## hnRNP R interactome in cultured mouse embryonic spinal motoneurons: anti-hnRNP R immunoprecipitation versus control IgG

Motoneurons were enriched from lumbar spinal cords of E12.5 mouse embryos by panning on a p75NTR antibody and grown for a week in culture with BDNF. hnRNP R complexes were immunoprecipitated from the lysates with an antibody against the C-terminus of hnRNP R, and a control IgG pull-down served as background. hnRNP R is an RNA-binding protein involved in axon growth, and its gene gives a full-length isoform and a shorter isoform lacking the N-terminal acidic domain. No nuclease was used, so proteins bridged to hnRNP R through RNA or DNA can co-purify.

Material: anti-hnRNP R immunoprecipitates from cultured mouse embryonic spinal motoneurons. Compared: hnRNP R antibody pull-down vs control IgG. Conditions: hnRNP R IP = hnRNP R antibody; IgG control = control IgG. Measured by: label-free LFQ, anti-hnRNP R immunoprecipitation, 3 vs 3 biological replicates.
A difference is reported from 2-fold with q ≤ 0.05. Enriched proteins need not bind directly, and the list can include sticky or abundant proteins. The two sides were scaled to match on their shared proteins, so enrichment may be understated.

Of 134 proteins compared, 25 were enriched.

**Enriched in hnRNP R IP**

| symbol | accession | name | factor |
| --- | --- | --- | --- |
| Ybx1 | P62960 | Y-box-binding protein 1 | 15-fold |
| Hnrnpd | Q60668 | Heterogeneous nuclear ribonucleoprotein D0 | 9.7-fold |
| Hnrnpa3 | Q8BG05 | Heterogeneous nuclear ribonucleoprotein A3 | 6.3-fold |
| Hnrnpa2b1 | O88569 | Heterogeneous nuclear ribonucleoproteins A2/B1 | 5.4-fold |
| Fus | P56959 | RNA-binding protein FUS | 3.9-fold |
| Rps9 | Q6ZWN5 | Small ribosomal subunit protein uS4 | 3.8-fold |
| Rpl30 | P62889 | Large ribosomal subunit protein eL30 | 3.7-fold |
| Rps8 | P62242 | Small ribosomal subunit protein eS8 | 3.2-fold |
| Rps2 | P25444 | Small ribosomal subunit protein uS5 | 3.1-fold |
| Rpl31 | P62900 | Large ribosomal subunit protein eL31 | 3.1-fold |
| Rpl29 | P47915 | Large ribosomal subunit protein eL29 | 2.8-fold |
| Rpl8 | P62918 | Large ribosomal subunit protein uL2 | 2.7-fold |
| Rpl6 | P47911 | Large ribosomal subunit protein eL6 | 2.5-fold |
| Rpl26 | P61255 | Large ribosomal subunit protein uL24 | 2.5-fold |
| Hnrnpl | Q8R081 | Heterogeneous nuclear ribonucleoprotein L | 2.3-fold |
| Rpl18 | P35980 | Large ribosomal subunit protein eL18 | 2.3-fold |
| Rpl13 | P47963 | Large ribosomal subunit protein eL13 | 2.2-fold |
| Rpl28 | P41105 | Large ribosomal subunit protein eL28 | 2.2-fold |

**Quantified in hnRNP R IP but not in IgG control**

| gene | protein id | protein name | replicates detected |
| --- | --- | --- | --- |
| Hnrnpr | Q3U8W9 | Heterogeneous nuclear ribonucleoprotein Q | 3/3 |
| Fau | P62862 | Ubiquitin-like FUBI-ribosomal protein eS30 fusion protein | 3/3 |
| Syncrip | Q7TMK9 | Heterogeneous nuclear ribonucleoprotein Q | 3/3 |
| Strbp | Q91WM1 | Spermatid perinuclear RNA-binding protein | 3/3 |
| Ilf2 | Q9CXY6 | Interleukin enhancer-binding factor 2 | 3/3 |
| Rpl19 | P84099 | Large ribosomal subunit protein eL19 | 3/3 |
| PFN1 | P02584 | Profilin-1 | 3/3 |

Y-box-binding protein 1 (Yb1) shows the largest measured enrichment; other hnRNPs (D0, A3, A2/B1, L) and FUS are also enriched, and SYNCRIP was detected only in the hnRNP R pull-downs. Many ribosomal proteins are also enriched, consistent with co-purification of mRNA-protein particles held together by intact RNA. The bait itself was detected only in the hnRNP R pull-downs.